## Plasmodium falciparum PF3D7_0802800 (Serine/threonine-protein phosphatase) [Q8IAM8]

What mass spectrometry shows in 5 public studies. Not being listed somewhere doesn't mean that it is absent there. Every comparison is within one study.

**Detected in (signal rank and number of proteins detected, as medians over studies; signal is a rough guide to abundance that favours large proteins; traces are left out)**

stage V gametocytes; rank 420 of 2300 (1 study)
gametocytes; rank 1400 of 4300 (1 study)
cultured cells (Plasmodium falciparum with Homo sapiens); rank 1100 of 2600 (1 study)
cultured cells; rank 1500 of 3800 (2 studies, 870 to 2000)
asexual blood stage (Plasmodium falciparum with Homo sapiens); rank 1900 of 5900 (1 study)

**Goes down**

DPL deletion vs wild type, day 12 — Plasmodium falciparum IGP2 gametocytes in cultured human red blood cells — 1.6× (n=4)